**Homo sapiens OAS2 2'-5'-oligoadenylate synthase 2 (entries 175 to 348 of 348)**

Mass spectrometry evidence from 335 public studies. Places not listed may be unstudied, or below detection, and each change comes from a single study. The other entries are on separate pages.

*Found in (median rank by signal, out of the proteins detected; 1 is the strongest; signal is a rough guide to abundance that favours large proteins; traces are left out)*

peripheral blood AML blasts | no. 3300 of 5500 (1 study)
primary hepatocytes | no. 3300 of 5400 (2 studies, 2900 to 3800)
HCCLM3 cells | no. 3500 of 5800 (1 study)
U937 cells | no. 3700 of 6400 (1 study)
AML cells | no. 3700 of 6000 (3 studies, 2200 to 3700)
peripheral blood leukemia cells | no. 3700 of 5600 (2 studies, 3600 to 3700)
K562 cells | no. 4400 of 8100 (1 study)
A431 cells | no. 4400 of 7900 (1 study)
LS1034 cells | no. 4400 of 7900 (1 study)
pancreas | no. 4000 of 6300 (2 studies, 3800 to 4100)
GAMG cells | no. 4100 of 6600 (1 study)
cardiac endothelial cells | no. 4600 of 8400 (1 study)
SK-MEL-28 cells | no. 5300 of 11000 (1 study)
kidney endothelial cells | no. 4700 of 8500 (1 study)
MDA-MB-231 cells | no. 4700 of 8200 (4 studies, 2300 to 5800)
kidney | no. 4200 of 6400 (1 study)
KBM-7 cells | no. 4500 of 7500 (1 study)
MCF7 cells | no. 4600 of 7800 (5 studies, 1200 to 5500)
KG-1a cells | no. 4100 of 6000 (1 study)
Caco-2 cells (Homo sapiens with Severe acute respiratory syndrome coronavirus 2) | no. 4600 of 7400 (1 study)
placenta barrier model | no. 4500 of 7000 (1 study)
thoracic aorta | no. 4500 of 6800 (1 study)
A-498 cells | no. 4700 of 7400 (1 study)
colon goblet cells | no. 4600 of 6800 (1 study)
liver endothelial cells | no. 5600 of 8400 (1 study)
lung endothelial cells | no. 5800 of 8500 (1 study)
HaCaT cells | no. 5800 of 8400 (1 study)

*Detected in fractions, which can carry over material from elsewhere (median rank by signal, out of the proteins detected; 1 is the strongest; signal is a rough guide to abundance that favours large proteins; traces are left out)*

RT4 cells, amyloid fraction | no. 72 of 1300 (1 study)
N/TERT keratinocytes, cell surface | no. 440 of 2800 (1 study)
plasma cells, cell surface | no. 490 of 3500 (1 study)
KE-37 cells, centrosomes | no. 510 of 3000 (1 study)
cerebral cortex, microvessels | no. 730 of 6100 (1 study)
KOPN-8 cells, cell surface | no. 520 of 2100 (1 study)
metastatic melanoma tissue, extracellular vesicles | no. 870 of 6000 (1 study)
vascular smooth muscle cells, extracellular vesicles | no. 700 of 3900 (1 study)
P493-6 cells, membranes | no. 650 of 2700 (1 study)
MCF-7 cells, extracellular vesicles | no. 600 of 2100 (1 study)
RPMI 8226 cells, cell surface | no. 650 of 2400 (1 study)

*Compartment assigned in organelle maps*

endoplasmic reticulum (UniProt gives cytoplasm and perinuclear region) | MRC-5 cells, fibroblasts

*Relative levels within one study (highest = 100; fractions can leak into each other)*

upper aerodigestive tract cancer cell lines 100, pancreas cancer cell lines 41, pleura cancer cell lines 27, urinary tract cancer cells 26, down to bone cancer cell lines 9
HBMEC/ciB cells plasma membrane 100, HBMEC/ciB cells crude membranes 83, hCMEC/D3 cells plasma membrane 28, hCMEC/D3 cells crude membranes 22
BT-549 cells 100, HCC1187 cells 92, HCC70 cells 43, HCC1937 cells 38, down to MCF7 cells 16
HCC1937 cells 100, MDA-MB-231 cells 74, BT-549 cells 42, MDA-MB-468 cells 26, down to HCC1599 cells 17
Kupffer cells 100, liver sinusoidal endothelial cells 14, hepatocytes 4, hepatic stellate cells 2
KOPN-8 cells cell surface 100, BEL-1 cells cell surface 60, TOM-1 cells cell surface 43, SUP-B15 cells cell surface 30, down to RS4;11 cells cell surface 7
SD-1 cells 100, RS4;11 cells 98, KG-1a cells 17, ME-1 cells 8, down to MV4-11 cells 3
SK-MEL-3 cells 100, RPMI-7951 cells 17, A375 cells 1, SK-MEL-1 cells 1, down to SH-4 cells 1
COG-LL-356h cells 100, CCRF-SB cells 85, MN-60 cells 83, TALL-104 cells 44, down to Jurkat cells 7
stromal vascular fraction 100, white adipose tissue 25
Panc 10.05 cells 100, SW1990 cells 64, HPAC cells 21, AsPC-1 cells 1
fractions of MDA-MB-231 cells: motile vesicles 100, blebbisomes 67, small extracellular vesicles 46

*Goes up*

6 Gy irradiation (48 h) vs untreated, in PBRM1 knockout cells, in human 1BR3-hTERT immortalized fibroblasts: 2.5-fold (n=2)
gefitinib (48 h) vs untreated, both with control siRNA, in human A431 epidermoid carcinoma cells: 1.4-fold (n=3)
IFNα (500 U/ml, 16 h) vs no IFNα, in V5-EGFP expressing cells, in human A549 cells expressing doxycycline-induced V5-tagged proteins: quantified only in EGFP IFN (n=3)
interferon alpha (500 U/mL, 16 h) vs untreated, in eGFP-expressing cells, in human A549 cells with doxycycline-induced expression of a V5-tagged protein: quantified only in eGFP IFN (n=3)
wild-type IFN-beta 10x vs mock, in human A549 lung epithelial cells carrying an ISG15-promoter Renilla reporter (AIR cells): quantified only in WT IFNb 10x (n=3)
IFN-beta deltaS13 1x vs mock, in human A549 lung epithelial cells carrying an ISG15-promoter Renilla reporter (AIR cells): quantified only in dS13 IFNb 1x (n=3)
IFN-beta deltaS13 10x vs mock, in human A549 lung epithelial cells carrying an ISG15-promoter Renilla reporter (AIR cells): quantified only in dS13 IFNb 10x (n=3)
IFN-beta deltaS13 vs wild-type IFN-beta, both at 1x dose, in human A549 lung epithelial cells carrying an ISG15-promoter Renilla reporter (AIR cells): 10-fold (n=3)
nsp15 H235A EndoU mutant vs wild-type SARS-CoV-2 (72 h), in human stem cell-derived lung alveolar type II epithelial cells: 6.6-fold (n=3)
nsp15 K290A EndoU mutant vs wild-type SARS-CoV-2 (72 h), in human stem cell-derived lung alveolar type II epithelial cells: 9.6-fold (n=3)
TGS1 knockdown vs control shRNA, in human acute myeloid leukaemia cells: 1.7-fold (n=3)
EBV infection (2 days) vs uninfected, in primary B cells isolated from human peripheral blood and cultured: 1.5-fold (n=3)
EBV infection (4 days) vs uninfected, in primary B cells isolated from human peripheral blood and cultured: 3.1-fold (n=3)
EBV infection (7 days) vs uninfected, in primary B cells isolated from human peripheral blood and cultured: 3.5-fold (n=3)
EBV infection (14 days) vs uninfected, in primary B cells isolated from human peripheral blood and cultured: 3.4-fold (n=3)
EBV infection (28 days) vs uninfected, in primary B cells isolated from human peripheral blood and cultured: 3.3-fold (n=3)
interferon gamma vs untreated, in cultured human brain endothelial cells: 44-fold (n=3)
triple-negative breast tumor vs matched adjacent non-tumor tissue, in surgically resected breast tissue from patients with triple-negative breast cancer: 2.3-fold (n=9)
KIF3A knockdown vs control siRNA, in human BT-12 atypical teratoid/rhabdoid tumor cells: 4-fold (n=4)
RS-35d (20 µM, 24 h) vs DMSO vehicle, in human BxPC-3 pancreatic ductal adenocarcinoma cells: 4.5-fold (n=3)
SARS-CoV-2 infection (24 h) vs mock, in human Caco-2 cells: 3-fold (n=3)
SARS-CoV-2 infection (24 h) vs mock, in human Calu-3 cells: 2.2-fold (n=3)
ancestral SARS-CoV-2 (3 days) vs UV-inactivated ancestral virus, in human Calu-3 lung adenocarcinoma cells: 5.7-fold (n=3)
ancestral SARS-CoV-2 (3 days) vs not infected, in human Calu-3 lung adenocarcinoma cells: 6-fold (n=3)
alpha variant SARS-CoV-2 (3 days) vs not infected, in human Calu-3 lung adenocarcinoma cells: 5.7-fold (n=3)
ancestral SARS-CoV-2 (7 days) vs UV-inactivated ancestral virus, in human Calu-3 lung adenocarcinoma cells: 4.9-fold (n=3); this study has 2 more such comparisons
hESC-macrophage engraftment vs no macrophages, day 3, in engineered cardiac microtissues from human embryonic stem cell-derived cardiomyocytes and fibroblasts: quantified only in Macrophage day 3 (n=7)
100 U interferon-beta vs vehicle at time point 7, in primary human CD4 T cells: 3-fold (n=4)
1000 U interferon-beta vs vehicle at time point 7, in primary human CD4 T cells: 2.8-fold (n=4)
inflamed Crohn's disease vs non-IBD control, in colon mucosa from surgical resections of humans: 2.6-fold (n=8)
interferon gamma (600 ng/ml, 48 h) vs DMSO vehicle control, in colorectal cancer patient-derived organoid cells expanded in culture: 8.8-fold (n=3)
Sendai virus infection vs uninfected, in subcellular fractions of human fibroblast cells: 1.7-fold (n=3)
HSV-1 infection 36 h vs 0 h, in human gingival fibroblasts cultured in vitro: 5.5-fold (n=3)
HSV-1 infection 48 h vs 0 h, in human gingival fibroblasts cultured in vitro: 7.4-fold (n=3)
HSV-1 infection 72 h vs 0 h, in human gingival fibroblasts cultured in vitro: 8.3-fold (n=3)
LAMP2A knockdown vs control, in patient-derived human glioblastoma stem cells: 12-fold (n=4)
IL-1β vs vehicle control, in human HaCaT keratinocyte cell pellets: 8.5-fold (n=5)
TNF-α vs vehicle control, in human HaCaT keratinocyte cell pellets: 35-fold (n=5)
USP18 knockout vs wild type, both treated with IFN, in human HAP1 cells: 12-fold (n=3)
IFNα2a vs untreated, in USP18 knockout, in human HAP1 cells: quantified only in KO + IFN (n=3)
HCMV infection (72 h) vs mock, in wild-type cells, in human HFF-1 foreskin fibroblasts: quantified only in WT HCMV 72h (n=4)
HCMV infection (48 h) vs mock, in ZAP knockout cells, in human HFF-1 foreskin fibroblasts: quantified only in KO HCMV 48h (n=4)
HCMV infection (72 h) vs mock, in ZAP knockout cells, in human HFF-1 foreskin fibroblasts: quantified only in KO HCMV 72h (n=4)
heat-inactivated MVA (18 h) vs mock-infected, in human HFFF-TERT telomerase-immortalised foreskin fibroblasts: 29-fold (n=2)
50 µM mitragynine (24 h) vs DMSO vehicle, in human HT-29 colorectal adenocarcinoma cells: 1.8-fold (n=5)
interferon gamma vs untreated, in cultured human umbilical vein endothelial cells: 28-fold (n=3)
lesional vs non-lesional skin of psoriasis patients, in laser-microdissected inner epidermis (excluding stratum corneum) of human skin biopsies: 4.1-fold (n=8)
TNFα and IL-1β stimulation (7 days) vs unstimulated, in small extracellular vesicles from the supernatant of human iPSC-derived astrocytes: quantified only in TNFα+IL-1β D7 (n=5)
TNFα and IL-1β stimulation (14 days) vs unstimulated, in small extracellular vesicles from the supernatant of human iPSC-derived astrocytes: quantified only in TNFα+IL-1β D14 (n=5)
day 17 of differentiation vs day 0, in human induced pluripotent stem cells differentiated into keratinocytes in culture: quantified only in Day 17 (n=5)
passage 0 vs day 17 of differentiation, in human induced pluripotent stem cells differentiated into keratinocytes in culture: 8.3-fold (n=5)
IFNγ plus LPS (48 h) vs untreated, in macrophages differentiated from human induced pluripotent stem cells: 3.3-fold (n=3)
IFNγ plus LPS vs IL-4 (48 h), in macrophages differentiated from human induced pluripotent stem cells: 3.1-fold (n=3)
CTL019 CAR-T cells (3 days) vs no CAR-T cells, non-targeting control, in human JeKo-1 mantle cell lymphoma cells with CRISPR activation: 2.2-fold (n=3)
erdafitinib-resistant vs parental, in human JMSU1 bladder cancer cells: quantified only in resistant (n=3)
fibrotic honeycomb airways vs non-fibrotic control airways, in airway cells laser-microdissected from human lung tissue sections: 2.6-fold (n=6)
M1 macrophages vs monocytes, in monocyte-derived myeloid cells from healthy human blood donors vs monocytes from healthy human blood donors: 2.2-fold (n=3)
PLXNB2 siRNA knockdown vs control siRNA, both as clusters, in human MDA-MB-231 breast cancer cells: 1.7-fold (n=3)
palbociclib (7 days) vs DMSO, in serum-containing medium, in human MDA-MB-231 breast cancer cells: 2.2-fold (n=2)
palbociclib (7 days) vs DMSO, serum-free medium for the last 24 h, in human MDA-MB-231 breast cancer cells: 2.2-fold (n=3)
cytokine treatment vs untreated, in human melanoma cells (total cell lysate): 53-fold (n=3)
interferon gamma (M1 polarisation) vs M-CSF-only control, in surface proteins of human monocyte-derived macrophages differentiated in culture from CD14+ blood monocytes: 2.5-fold (n=2)
M1 polarization (LPS + IFN-gamma) vs M2 polarization (IL-4 + IL-13), in in vitro polarized macrophages derived from blood monocytes of healthy donors: 5.1-fold (n=3)
SARS-CoV-2 infection (72 h) vs mock infection, in primary human nasal epithelial cells differentiated at air-liquid interface: 3.8-fold (n=6)
IFN-γ (24 h) vs no IFN-γ, both with negative control siRNA, in human NCI-H1944 lung adenocarcinoma cells: 2.2-fold (n=3)
IFN-γ (48 h) vs no IFN-γ, both with negative control siRNA, in human NCI-H1944 lung adenocarcinoma cells: 2.2-fold (n=3)
IFN-γ (24 h) vs no IFN-γ, both with PTP4A1 siRNA, in human NCI-H1944 lung adenocarcinoma cells: 2.7-fold (n=3)
IFN-γ (48 h) vs no IFN-γ, both with PTP4A1 siRNA, in human NCI-H1944 lung adenocarcinoma cells: 2.7-fold (n=3)
HPV8 E7 expression vs empty vector, in human N/TERT keratinocytes grown on fibronectin-coated dishes for 96 h: 1.8-fold (n=6)
DOT1L inhibitor plus EZH2 inhibitor vs DMSO, in human OCI-Ly8 diffuse large B cell lymphoma cells: 1.9-fold (n=4)
pancreatic ductal adenocarcinoma vs normal, in formalin-fixed paraffin-embedded pancreas tissue from people: quantified only in ductal adenocarcinoma (n=9)
5 uM brequinar (24 h) vs DMSO, in human PaTu-8902 pancreatic cancer cells: 1.3-fold (n=3)
500 nM brequinar (7 days) vs DMSO, in human PaTu-8902 pancreatic cancer cells: 11-fold (n=3)
5 uM brequinar (7 days) vs DMSO, in human PaTu-8902 pancreatic cancer cells: 4.2-fold (n=3)
500 nM decitabine vs untreated, in human SKOV3-IP1 ovarian cancer cells: 5.6-fold (n=3)
periprosthetic joint infection vs non-infectious arthroplasty failure, in sonicate fluid from arthroplasty components removed at revision surgery from people: 2.3-fold (n=24)
Semliki Forest virus infection vs mock, in human THP-1 cells: 22-fold (n=4)
interferon alpha (10 ng/mL, 16 h) vs untreated, in human THP-1 monocytic cells: 4.5-fold (n=3)
40 nM bis-HTE-dd-cGAMP for 18 h vs untreated, in human THP-1 monocytic cells: 5.8-fold (n=4)
LPS + IFNγ (48 h) vs PBS control, in PMA-differentiated human THP-1 macrophages: 9.3-fold (n=4)
M1-like polarization (IFN-gamma + LPS) vs M0 macrophages, in PMA-differentiated human THP-1 macrophages: 3-fold (n=3)
tRNALeu(TAA) transfection vs no tRNA, both with 100 nM camptothecin, in human TOV-112D ovarian cancer cells treated with transfection reagent: quantified only in CPT + tRNALeu (n=3)
BAP1 overexpression vs control, in trophoblast organoids derived from human trophoblast stem cells: quantified only in Organoid BAP1-OE (n=3)

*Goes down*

osteogenic induction for 14 days vs growth medium (day 0), mock control cells, in human ASC/TERT1 adipose-derived mesenchymal stem cells carrying an empty vector: 1.9-fold (n=3)
osteogenic induction for 14 days vs growth medium (day 0), control shRNA cells, in human ASC/TERT1 adipose-derived mesenchymal stem cells carrying a control shRNA vector: 3.6-fold (n=3)
5 µM FRB56 vs untreated, in patient-derived GNS166 glioma stem cells cultured as adherent neural stem cell cultures: 1.9-fold (n=4)
gefitinib-resistant HCC827/GR vs parental HCC827, in human HCC827 lung adenocarcinoma cells: quantified only in HCC827 parental (n=3)
14 days on 3D PDMS scaffolds vs day 0, in CD34-positive hematopoietic stem cells from mobilized peripheral blood of healthy donors, expanded in vitro: 2.1-fold (n=4)
iPSC 201B7 vs parental dermal fibroblasts, in human induced pluripotent stem cells 201B7 vs human dermal fibroblasts HDF1388 in culture: quantified only in Fibroblasts (n=3)
RNF19B activation vs non-targeting control, in human JeKo-1 mantle cell lymphoma cells with CRISPR activation: 1.8-fold (n=3)
hepatocellular carcinoma tumor vs matched adjacent non-tumor tissue, in liver tissue of hepatocellular carcinoma patients: 2.2-fold (n=8)
large cell neuroendocrine carcinoma vs adenocarcinoma, in early-stage non-small cell lung cancer tumours: 1.3-fold (n=10)
M2a vs M1 polarization, both in 2D culture, in human macrophages cultured on type I collagen: 7.3-fold (n=2)
M2a vs M1 polarization, both in 3D collagen gel, in human macrophages cultured on type I collagen: 14-fold (n=2)
co-culture with MDA-MB-231 cells (24 h, Transwell) vs culture alone, in human MCF7 breast cancer cells: 1.4-fold (n=3)
Melbourne Medium vs conventional DMEM, both in 2D culture, in human MDA-MB-231 breast cancer cells: 1.8-fold (n=4)
M2a (M-CSF, then IL-4 and IL-13) vs M1 (GM-CSF, then LPS and IFN-γ), in primary human monocyte-derived macrophages differentiated in vitro from blood CD14+ monocytes: 7.8-fold (n=4)
M2c (M-CSF, then IL-10) vs M1 (GM-CSF, then LPS and IFN-γ), in primary human monocyte-derived macrophages differentiated in vitro from blood CD14+ monocytes: 11-fold (n=4)
PIK3R2 siRNA vs nonspecific siRNA, in human SKOV3 ovarian cancer cells: 2.1-fold (n=3)
GPX1 shRNA knockdown vs non-targeting control shRNA, in human T-5H-FC#1 myxoid liposarcoma model cells transduced with lentiviral shRNA, grown as adherent monolayer cultures: 9.1-fold (n=3)
fucoidan (50 µg/ml) vs no fucoidan, both M1-like polarized, in PMA-differentiated human THP-1 macrophages: 1.6-fold (n=3)
TBXT-inhibiting DARPin D4 vs control DARPin E3_5, both with non-targeting sgRNA, in human UM-Chor1 chordoma cells expressing Cas9: 9.7-fold (n=3)
TBXT-inhibiting DARPin D4 vs control DARPin E3_5, both with IGFBP3 knockout, in human UM-Chor1 chordoma cells expressing Cas9: 5.9-fold (n=3)

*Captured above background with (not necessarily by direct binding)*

3xFLAG-AMBRA1 pull-down vs 3xFLAG alone, both with pevonedistat, in anti-FLAG pull-downs from human CHLA-06 atypical teratoid rhabdoid tumor cells: 2.6-fold (n=5)
wild-type (2 h) CK1α pull-down vs CK1α knockout, in anti-CK1α immunoprecipitates from human cultured cells: 3.7-fold (n=4)
poly(I:C) vs poly(C), in nucleic acid affinity pull-downs from lysates of human THP-1 cells: 2.3-fold (n=4)

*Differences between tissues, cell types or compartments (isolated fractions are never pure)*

primary adipocytes vs stromal vascular fraction, in Homo sapiens: 10-fold lower (n=7)
nucleus vs cytosol, resting cells, in Homo sapiens CD4+ T cells: 3.5-fold lower (n=3)
membrane/organelle fraction vs cytosol, resting cells, in Homo sapiens CD4+ T cells: 2.1-fold lower (n=3)
FOXJ1-positive vs FOXJ1-negative epithelium, in laser-microdissected epithelial cells from human fallopian tube lesions and high-grade serous carcinoma: 1.6-fold higher (n=25)
HBMEC/ciB vs hCMEC/D3 plasma membrane, in Homo sapiens plasma membrane: 3.6-fold higher (n=3)
immortalized HCMEC/D3 cells vs primary HBMVEC, in Homo sapiens: 7.3-fold higher (n=3)
HUVECs vs iPSCs, in Homo sapiens: quantified only in HUVEC (n=3)
30,000 g pellet vs 10,000 g pellet, in extracellular vesicles from conditioned medium of human Jurkat cells: 1.8-fold higher (n=3)
100,000 g pellet vs 10,000 g pellet, in extracellular vesicles from conditioned medium of human Jurkat cells: 2.6-fold higher (n=3)
MoVes vs small EVs, in extracellular vesicles from human MDA-MB-231 breast cancer cells: 2.2-fold higher (n=3)
stroma vs tumor epithelium, in Homo sapiens: 2.1-fold lower (n=15)
skull vs pelvis, in Homo sapiens: 1.8-fold lower (n=15)
whole adipose tissue vs stromal vascular fraction, in Homo sapiens: 3.3-fold lower (n=7)

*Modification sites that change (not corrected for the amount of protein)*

K378 GlyGly(K) remnant of ubiquitin and ISG15 conjugation (P29728): ISG15 knockdown vs control, in lipid droplets isolated from oleic acid-treated, Mycobacterium tuberculosis-infected human THP-1 macrophages: 1.6-fold higher (n=3)
K433 and/or K440 ubiquitination (GlyGly-lysine) (P29728): TRAF7 knockdown vs GFP shRNA control, in human meningeal cells derived from primary cells, cultured in vitro: 2.4-fold higher (n=3)
K91 GlyGly(K) remnant of ubiquitin and ISG15 conjugation (P29728): ISG15 knockdown vs control, in lipid droplets isolated from oleic acid-treated, Mycobacterium tuberculosis-infected human THP-1 macrophages: 1.8-fold lower (n=3)
S715 phosphorylation (P29728): 30 min anti-IgM stimulation vs unstimulated, both with DMSO solvent, in human BL-2 Burkitt lymphoma cells: 1.9-fold higher (n=2)